**PP_2326 (Universal stress protein family) in Pseudomonas putida [Q88KG4]**

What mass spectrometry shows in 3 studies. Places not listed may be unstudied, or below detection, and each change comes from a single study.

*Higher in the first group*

- 24 h vs 8 h in deepwell plates [Pseudomonas putida KT2440 engineered strain 2595]: quantified only in deepwell 24 h (n=3)
- 48 h vs 8 h in deepwell plates [Pseudomonas putida KT2440 engineered strain 2595]: quantified only in deepwell 48 h (n=3)
- 24 h vs 8 h in tubes [Pseudomonas putida KT2440 engineered strain 2595]: quantified only in tube 24 h (n=3)
- 48 h vs 8 h in tubes [Pseudomonas putida KT2440 engineered strain 2595]: quantified only in tube 48 h (n=3)
- CRISPRi PP_0812+PP_0815+PP_4189 vs control strain [Pseudomonas putida KT2440 CRISPRi strains engineered for isoprenol production]: 1.7× (n=3)

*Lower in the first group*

- 50 uM PQQ vs DMSO, start-phase culture [Pseudomonas putida KT2440 cells]: 1.7× (n=4)